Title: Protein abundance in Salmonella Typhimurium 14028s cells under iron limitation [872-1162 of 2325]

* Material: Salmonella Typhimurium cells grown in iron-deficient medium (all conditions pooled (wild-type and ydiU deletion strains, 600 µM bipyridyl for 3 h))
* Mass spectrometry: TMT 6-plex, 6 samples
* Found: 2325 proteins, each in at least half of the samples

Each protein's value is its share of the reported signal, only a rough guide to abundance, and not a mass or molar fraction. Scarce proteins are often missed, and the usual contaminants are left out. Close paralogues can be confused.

* tolA – Cell envelope integrity inner membrane protein TolA: 0.034%
* ruvB – Holliday junction ATP-dependent DNA helicase RuvB: 0.034%
* yfgL – Outer membrane protein assembly factor BamB: 0.034%
* upp – Uracil phosphoribosyltransferase: 0.034%
* aroE_2 – Shikimate dehydrogenase (NADP(+)): 0.034%
* smtA – tRNA 5-carboxymethoxyuridine methyltransferase: 0.034%
* cheY – Chemotaxis regulatory protein CheY: 0.034%
* bglA – 6-phospho-beta-glucosidase A: 0.034%
* yhdH – Putative oxidoreductase: 0.034%
* lolB – Outer-membrane lipoprotein LolB: 0.034%
* rpoZ – DNA-directed RNA polymerase subunit omega: 0.034%
* pepT – Peptidase T: 0.034%
* purF – Amidophosphoribosyltransferase: 0.034%
* ybhC – Putative pectinesterase: 0.034%
* yciK – Short chain dehydrogenase: 0.034%
* yheS – Putative ABC transporter ATP-binding protein: 0.034%
* metN – Methionine import ATP-binding protein MetN: 0.034%
* fabG – 3-oxoacyl-[acyl-carrier-protein] reductase: 0.034%
* iscA – Iron-binding protein IscA: 0.034%
* yjbN – tRNA-dihydrouridine(20/20a) synthase: 0.034%
* fadL – Long-chain fatty acid outer membrane transporter: 0.034%
* fxsA – FxsA: 0.034%
* trmJ – tRNA (cytidine/uridine-2-O-)-methyltransferase TrmJ: 0.034%
* STM14_2476 – DUF2303 family protein: 0.034%
* yahO – DUF1471 domain-containing protein: 0.034%
* modE – DNA-binding transcriptional regulator ModE: 0.033%
* rpsS – 30S ribosomal protein S19: 0.033%
* sspB – ClpXP protease specificity-enhancing factor: 0.033%
* otsB – Trehalose 6-phosphate phosphatase: 0.033%
* nanK – N-acetylmannosamine kinase: 0.033%
* sseA – Sulfurtransferase: 0.033%
* rfbV – Abequosyltransferase: 0.033%
* rfaC – ADP-heptose:LPS heptosyl transferase I: 0.033%
* emrA – Multidrug resistance secretion protein: 0.033%
* helD – DNA helicase: 0.033%
* yibL – Uncharacterized protein: 0.033%
* yjeQ – Small ribosomal subunit biogenesis GTPase RsgA: 0.033%
* yihA – Probable GTP-binding protein EngB: 0.033%
* ygaP – Putative rhodanese-like sulfurtransferase: 0.033%
* ycfH – Putative metallodependent hydrolase: 0.033%
* lplA – Lipoate-protein ligase A: 0.033%
* rfbP – Undecaprenol-phosphate galactosephosphotransferase/O-antigen transferase: 0.033%
* copA – Copper exporting ATPase: 0.033%
* rnt – Ribonuclease T: 0.033%
* atpH – ATP synthase subunit delta: 0.033%
* yeiP – Elongation factor P-like protein: 0.033%
* ybjP – Putative lipoprotein: 0.033%
* pyrD – Dihydroorotate dehydrogenase (quinone): 0.033%
* arcA – Arginine deiminase: 0.033%
* yecO – Carboxy-S-adenosyl-L-methionine synthase: 0.032%
* yfbG – Bifunctional polymyxin resistance protein ArnA: 0.032%
* hupB – Transcriptional regulator HU subunit beta: 0.032%
* STM14_2278 – DUF2511 domain-containing protein: 0.032%
* yebG – DNA damage-inducible protein YebG: 0.032%
* ltaA – L-threonine aldolase: 0.032%
* STM14_1859 – Putative hydrolase: 0.032%
* ybbO – Short chain dehydrogenase: 0.032%
* yjgF – Putative translation initiation inhibitor: 0.032%
* ybcJ – S4 RNA-binding domain-containing protein: 0.032%
* truB – tRNA pseudouridine synthase B: 0.032%
* rpmE – 50S ribosomal protein L31: 0.032%
* fdx – Electron carrer protein: 0.032%
* ydhF – Putative aldo/keto reductase: 0.032%
* bepA – Beta-barrel assembly-enhancing protease: 0.032%
* lolD – Lipoprotein-releasing system ATP-binding protein LolD: 0.032%
* STM14_5039 – Putative cytoplasmic protein: 0.032%
* pabB – Para-aminobenzoate synthase component I: 0.032%
* dapB – 4-hydroxy-tetrahydrodipicolinate reductase: 0.032%
* ftsI – Peptidoglycan D,D-transpeptidase FtsI: 0.032%
* focA – Formate transporter: 0.031%
* djlA – Co-chaperone protein DjlA: 0.031%
* murI – Glutamate racemase: 0.031%
* STM14_0668 – Putative phosphosugar isomerase: 0.031%
* mrdA – Peptidoglycan D,D-transpeptidase MrdA: 0.031%
* yceI – Protein YceI: 0.031%
* yedD – Uncharacterized protein: 0.031%
* ygbK – Putative tRNA synthase: 0.031%
* infA – Translation initiation factor IF-1: 0.031%
* STM14_2943 – Phospholipid-binding lipoprotein MlaA: 0.031%
* mraW – Ribosomal RNA small subunit methyltransferase H: 0.031%
* ompF – Outer membrane protein F: 0.031%
* hybC – Hydrogenase 2 large subunit: 0.031%
* ispF – 2-C-methyl-D-erythritol 2,4-cyclodiphosphate synthase: 0.031%
* ribF – Riboflavin biosynthesis protein: 0.031%
* ppiB – Peptidyl-prolyl cis-trans isomerase: 0.031%
* rfaL – O-antigen ligase: 0.031%
* tas – Putative aldo-keto reductase: 0.031%
* mutM – Formamidopyrimidine-DNA glycosylase: 0.031%
* trpH – POLIIIAc domain-containing protein: 0.031%
* modF – Putative molybdenum transport ATP-binding protein ModF: 0.031%
* hisD – Histidinol dehydrogenase: 0.031%
* hsdR – Type I restriction enzyme EcoKI subunit R: 0.031%
* purM – Phosphoribosylformylglycinamidine cyclo-ligase: 0.03%
* yifE – Macrodomain Ori protein: 0.03%
* trpB – Tryptophan synthase beta chain: 0.03%
* gcvH – Glycine cleavage system H protein: 0.03%
* hemH – Ferrochelatase: 0.03%
* pyrI – Aspartate carbamoyltransferase regulatory chain: 0.03%
* purE – N5-carboxyaminoimidazole ribonucleotide mutase: 0.03%
* STM14_2892 – Putative NTP pyrophosphohydrolase: 0.03%
* tbpA – Thiamine transporter substrate binding subunit: 0.03%
* secB – Protein-export protein SecB: 0.03%
* pth – Peptidyl-tRNA hydrolase: 0.03%
* galT – Galactose-1-phosphate uridylyltransferase: 0.03%
* sodC_1 – Superoxide dismutase: 0.03%
* yheO – Putative regulatory protein: 0.03%
* STM14_1881 – Putative glycosyl hydrolase: 0.03%
* mscL – Large-conductance mechanosensitive channel: 0.03%
* mltC – Membrane-bound lytic murein transglycosylase C: 0.03%
* malT – HTH-type transcriptional regulator MalT: 0.03%
* truD – tRNA pseudouridine synthase D: 0.03%
* yrfF – Putative inner membrane protein: 0.03%
* STM14_5121 – Putative inner membrane protein: 0.03%
* rpoN – RNA polymerase sigma-54 factor: 0.03%
* rplY – 50S ribosomal protein L25: 0.03%
* sufA – Iron-sulfur cluster assembly scaffold protein: 0.03%
* yggN – Uncharacterized protein: 0.03%
* pmrF – Undecaprenyl-phosphate 4-deoxy-4-formamido-L-arabinose transferase: 0.03%
* bcsE – Cyclic di-GMP binding protein BcsE: 0.03%
* glpR – DNA-binding transcriptional repressor GlpR: 0.029%
* yeaH – UPF0229 protein YeaH: 0.029%
* yafV – CN hydrolase domain-containing protein: 0.029%
* sbcB – Exodeoxyribonuclease I: 0.029%
* rfbC – dTDP-4-dehydrorhamnose 3,5-epimerase: 0.029%
* manA – Mannose-6-phosphate isomerase: 0.029%
* fghA – S-formylglutathione hydrolase: 0.029%
* solA – N-methyl-L-tryptophan oxidase: 0.029%
* sdaC – Putative serine transport protein: 0.029%
* rluD – Pseudouridine synthase: 0.029%
* lolA – Outer-membrane lipoprotein carrier protein: 0.029%
* STM14_5387 – Putative restriction endonuclease: 0.029%
* STM14_2474 – Regulatory protein: 0.029%
* argD_1 – Succinylornithine transaminase: 0.029%
* yfhG – Uncharacterized protein: 0.029%
* ybbB – tRNA 2-selenouridine synthase: 0.029%
* ilvA – L-threonine dehydratase: 0.029%
* hrpB – ATP-dependent RNA helicase HrpB: 0.029%
* STM14_3572 – Flavodoxin: 0.029%
* yiiU – Cell division protein ZapB: 0.029%
* cspA – Major cold shock protein: 0.029%
* yccJ – Uncharacterized protein: 0.029%
* ycbL – Putative metallo-beta-lactamase: 0.028%
* usg – Putative semialdehyde dehydrogenase: 0.028%
* malQ – 4-alpha-glucanotransferase: 0.028%
* thiL – Thiamine-monophosphate kinase: 0.028%
* yfbQ – Aminotransferase AlaT: 0.028%
* asd – Aspartate-semialdehyde dehydrogenase: 0.028%
* STM14_2960 – Putative oxidoreductase: 0.028%
* nuoE – NADH dehydrogenase subunit E: 0.028%
* rpsN – 30S ribosomal protein S14: 0.028%
* cysG – Siroheme synthase: 0.028%
* folP – Dihydropteroate synthase: 0.028%
* glgX – Glycogen debranching enzyme: 0.028%
* cyaA – Adenylate cyclase: 0.028%
* ygiW – Putative outer membrane protein: 0.028%
* degS – Serine endoprotease DegS: 0.028%
* nudE – ADP-ribose diphosphatase NudE: 0.028%
* yccK – Sulfurtransferase: 0.028%
* sctB1 – SPI-1 type 3 secretion system translocon protein SctB: 0.028%
* serB – Phosphoserine phosphatase: 0.028%
* gldA_2 – Glycerol dehydrogenase: 0.028%
* STM14_5307 – Putative transcriptional regulator: 0.028%
* hslV – ATP-dependent protease subunit HslV: 0.027%
* pagP – Lipid A palmitoyltransferase PagP: 0.027%
* yfaW – L-rhamnonate dehydratase: 0.027%
* cbiF – Vitamin B12 biosynthetic protein: 0.027%
* pspF – Phage shock protein operon transcriptional activator: 0.027%
* ushB – CDP-diacylglycerol pyrophosphatase: 0.027%
* ubiG – Ubiquinone biosynthesis O-methyltransferase: 0.027%
* yqjD – Putative inner membrane protein: 0.027%
* cheZ – Protein phosphatase CheZ: 0.027%
* uvrY – Response regulator: 0.027%
* iroD – Enterochelin esterase=-like protein: 0.027%
* iap – Alkaline phosphatase isozyme conversion aminopeptidase: 0.027%
* ybeL – Uncharacterized protein: 0.027%
* nagD – UMP phosphatase: 0.027%
* srlE – Glucitol/sorbitol-specific enzyme IIB component: 0.027%
* yliB – Putative ABC transporter periplasmic binding protein: 0.027%
* cybC – Cytochrome b562: 0.027%
* STM14_1608 – Putative cytoplasmic protein: 0.027%
* trxC – Thioredoxin: 0.027%
* yeaK – Putative cytoplasmic protein: 0.027%
* yfcF – Putative glutathione S-transferase: 0.027%
* phoU – Phosphate-specific transport system accessory protein PhoU: 0.027%
* yiiQ – Putative periplasmic protein: 0.027%
* hutC – Histidine utilization repressor: 0.027%
* nrdD – Anaerobic ribonucleoside triphosphate reductase: 0.027%
* sppA – Protease 4: 0.027%
* STM14_4025 – Cytosine deaminase: 0.027%
* hemY – Putative protoheme IX biogenesis protein: 0.027%
* rseB – Sigma-E factor regulatory protein RseB: 0.027%
* ygfZ – tRNA-modifying protein YgfZ: 0.027%
* yiaJ – Transcriptional repressor: 0.027%
* rbsA – Ribose import ATP-binding protein RbsA: 0.027%
* recD – RecBCD enzyme subunit RecD: 0.027%
* rfaI – Lipopolysaccharide-alpha-1, 3-D-galactosyltransferase: 0.027%
* yidR – Putative cytoplasmic protein: 0.027%
* add – Adenosine deaminase: 0.027%
* malM – Maltose regulon periplasmic protein: 0.026%
* amiB – N-acetylmuramoyl-l-alanine amidase II: 0.026%
* lysP – Lysine transporter: 0.026%
* ygfE – Cell division protein ZapA: 0.026%
* rph – Ribonuclease PH: 0.026%
* ytfJ – Putative transcriptional regulator: 0.026%
* gppA – Guanosine-5-triphosphate,3-diphosphate pyrophosphatase: 0.026%
* yjgB – Putative alcohol dehydrogenase: 0.026%
* aroF – Phospho-2-dehydro-3-deoxyheptonate aldolase: 0.026%
* lpxO – Putative dioxygenase: 0.026%
* STM14_1454 – PPC domain-containing protein: 0.026%
* STM14_1860 – Putative regulatory protein: 0.026%
* yceH – UPF0502 protein YceH: 0.026%
* yhjK – Putative phosphodiesterase: 0.026%
* serA – D-3-phosphoglycerate dehydrogenase: 0.026%
* cbpA – Curved DNA-binding protein: 0.026%
* eutC – Ethanolamine ammonia-lyase light chain: 0.026%
* ybgI – Putative hydrolase-oxidase: 0.026%
* yfgD – Arsenate reductase: 0.026%
* ppiC – Peptidylprolyl isomerase: 0.026%
* mutL – DNA mismatch repair protein MutL: 0.026%
* rdgC – Recombination-associated protein RdgC: 0.026%
* cdd – Cytidine deaminase: 0.026%
* ybbN – Putative thioredoxin protein: 0.026%
* tolC – Outer membrane channel protein: 0.026%
* yjfH – 23S rRNA (guanosine-2-O-)-methyltransferase RlmB: 0.025%
* ygcF – 7-carboxy-7-deazaguanine synthase: 0.025%
* nirB – Nitrite reductase large subunit: 0.025%
* yfhA – Putative transcriptional regulator: 0.025%
* pliC – Lysozyme inhibitor: 0.025%
* paeA – Polyamine export protein: 0.025%
* gpmB – Probable phosphoglycerate mutase GpmB: 0.025%
* yejK – Nucleoid-associated protein YejK: 0.025%
* dcp – Dipeptidyl carboxypeptidase II: 0.025%
* STM14_5453 – Putative glucosamine-fructose-6-phosphate aminotransferase: 0.025%
* moeB – Molybdopterin biosynthesis protein MoeB: 0.025%
* dsbB – Disulfide bond formation protein B: 0.025%
* rfaQ – Lipopolysaccharide core biosynthesis protein: 0.025%
* trmE – tRNA modification GTPase MnmE: 0.025%
* STM14_3893 – Putative methyl-accepting chemotaxis protein: 0.025%
* garL – 5-keto-4-deoxy-D-glucarate aldolase: 0.025%
* ylbA – Uncharacterized protein: 0.025%
* yqjH – Putative transporter: 0.025%
* cysE – Acetyltransferase: 0.025%
* ymdB – O-acetyl-ADP-ribose deacetylase: 0.025%
* hisB – Histidine biosynthesis bifunctional protein HisB: 0.025%
* queA – S-adenosylmethionine:tRNA ribosyltransferase-isomerase: 0.025%
* ycaR – UPF0434 protein YcaR: 0.025%
* dcd – dCTP deaminase: 0.025%
* yfbE – UDP-4-amino-4-deoxy-L-arabinose--oxoglutarate aminotransferase: 0.025%
* pldA – Phospholipase A1: 0.025%
* mdaB – NADPH-specific quinone oxidoreductase: 0.025%
* yebR – Putative nucleotide-binding protein: 0.025%
* yadR – Iron-sulfur cluster insertion protein ErpA: 0.025%
* hutH – Histidine ammonia-lyase: 0.025%
* ydcF – Putative inner membrane protein: 0.025%
* ycgB – Uncharacterized protein: 0.025%
* mrr – Restriction endonuclease: 0.025%
* ispB – Octaprenyl diphosphate synthase: 0.025%
* yifK – Putative transport protein YifK: 0.025%
* ftsX – Cell division protein FtsX: 0.024%
* lpp – Murein lipoprotein: 0.024%
* yicH – Putative inner membrane protein: 0.024%
* STM14_1945 – Putative outer membrane lipoprotein: 0.024%
* gutQ – Arabinose 5-phosphate isomerase: 0.024%
* ibpA – Small heat shock protein IbpA: 0.024%
* STM14_2249 – Putative acetyltransferase: 0.024%
* yfiQ – Putative acetyl-CoA synthetase: 0.024%
* murQ – N-acetylmuramic acid 6-phosphate etherase: 0.024%
* greB – Transcription elongation factor GreB: 0.024%
* cydD – Cysteine/glutathione ABC transporter membrane/ATP-binding component: 0.024%
* mreC – Cell shape-determining protein MreC: 0.024%
* yncB – Putative NADP-dependent oxidoreductase: 0.024%
* ydiV – Anti-FlhC(2)FlhD(4) factor YdiV: 0.024%
* murB – UDP-N-acetylenolpyruvoylglucosamine reductase: 0.024%
* fdoG – Formate dehydrogenase alpha subunit: 0.024%
* ycfU – Outer membrane-specific lipoprotein transporter subunit LolC: 0.024%
* thrC – Threonine synthase: 0.024%
* mipA – MltA-interacting protein A: 0.024%
* rimM – Ribosome maturation factor RimM: 0.024%
* recJ – SsDNA exonuclease RecJ: 0.024%
* yihZ – D-aminoacyl-tRNA deacylase: 0.024%
* yhjU – Putative inner membrane protein: 0.024%
* ispH – 4-hydroxy-3-methylbut-2-enyl diphosphate reductase: 0.024%
* yfiH – Polyphenol oxidase: 0.024%
* yeeN – Probable transcriptional regulatory protein YeeN: 0.024%
* lpxD – UDP-3-O-(3-hydroxymyristoyl)glucosamine N-acyltransferase: 0.024%
* tolQ – Tol-Pal system protein TolQ: 0.024%
* STM14_3944 – Galactitol utilization operon transcriptional repressor: 0.024%
* STM14_4049 – Putative regulatory protein: 0.024%
* yjeF – Bifunctional NAD(P)H-hydrate repair enzyme: 0.024%
* ygiM – Putative signal transduction protein: 0.023%
* cspD – Stress response protein: 0.023%